**lhy cca1 double mutant versus wild-type Arabidopsis thaliana rosettes under 60 min twilight**

Wild-type Col-0 and lhy cca1 double-mutant Arabidopsis were grown under 12 h light/12 h dark cycles with a 60 min sigmoidal ramp of light intensity at dawn and dusk. LHY and CCA1 are morning-expressed MYB transcription factors that repress evening-phased clock genes. Rosettes were harvested at ZT23, shortly before dawn.

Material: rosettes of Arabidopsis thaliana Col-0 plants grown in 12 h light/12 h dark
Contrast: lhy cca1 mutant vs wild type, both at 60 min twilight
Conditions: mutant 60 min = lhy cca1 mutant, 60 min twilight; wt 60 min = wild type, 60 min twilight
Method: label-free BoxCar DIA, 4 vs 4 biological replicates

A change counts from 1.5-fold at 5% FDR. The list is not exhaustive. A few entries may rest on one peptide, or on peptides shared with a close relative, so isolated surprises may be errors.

Of 5463 proteins compared, 17 were higher and 12 lower in “mutant 60 min” than in “wt 60 min”.

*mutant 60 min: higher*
Gene	Protein	Fold change	q
SCPL51	Serine carboxypeptidase-like 51	4.5-fold	0.05
BAM9	Inactive beta-amylase 9	3.5-fold	0.003
RBG7	Glycine-rich RNA-binding protein 7	2.6-fold	4e-05
TL20.3	Thylakoid lumenal protein TL20.3, chloroplastic	2-fold	0.001
JMJ30	Lysine-specific demethylase JMJ30	1.9-fold	0.002
MIK2	MDIS1-interacting receptor like kinase 2	1.9-fold	0.02
NUDT7	Nudix hydrolase 7	1.9-fold	0.05
SAG20	Senescence associated gene 20	1.8-fold	0.04
At4g20830	Berberine bridge enzyme-like 19	1.7-fold	0.03
IPS1	Inositol-3-phosphate synthase isozyme 1	1.7-fold	0.04
PPA2	Soluble inorganic pyrophosphatase 2	1.6-fold	0.04
AT5G15270	RNA-binding KH domain-containing protein	1.6-fold	0.05
FER4	Ferritin-4, chloroplastic	1.5-fold	0.01

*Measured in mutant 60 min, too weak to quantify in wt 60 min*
Id	Protein	Replicates detected
MAP1C	Methionine aminopeptidase 1C, chloroplastic/mitochondrial	4/4
At5g63260	Zinc finger CCCH domain-containing protein 67	4/4
AT4G09630.1	transmembrane protein (DUF616)	4/4
AIG2LC	AIG2-like protein C	4/4

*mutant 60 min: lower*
Gene	Description	Fold change	q
APY5	Probable apyrase 5	8-fold	0.01
KAT1	3-ketoacyl-CoA thiolase 1, peroxisomal	3.4-fold	0.008
TOD1	Alkaline ceramidase TOD1	3.2-fold	0.05
JAL22	Jacalin-related lectin 22	2.6-fold	0.004
VSP2	Vegetative storage protein 2	2.4-fold	0.05
At5g38940	Germin-like protein subfamily 1 member 11	2-fold	0.05
At1g58270	TRAF-like family protein	2-fold	0.002
PER42	Peroxidase 42	1.8-fold	0.05
AT1G45201.1	triacylglycerol lipase-like 1	1.7-fold	0.003
RBG8	Glycine-rich RNA-binding protein 8	1.7-fold	0.002
PIP1-3	Aquaporin PIP1-3	1.6-fold	0.02
GBSS1	Granule-bound starch synthase 1, chloroplastic/amyloplastic	1.6-fold	0.04

The histone demethylase JMJ30, a clock-associated gene repressed by CCA1 and LHY, is higher in the mutant. APY5 and KAT1 are lower, as they are in this genotype under other twilight lengths. Granule-bound starch synthase GBSS1 is modestly lower, in line with the clock's known control of starch metabolism.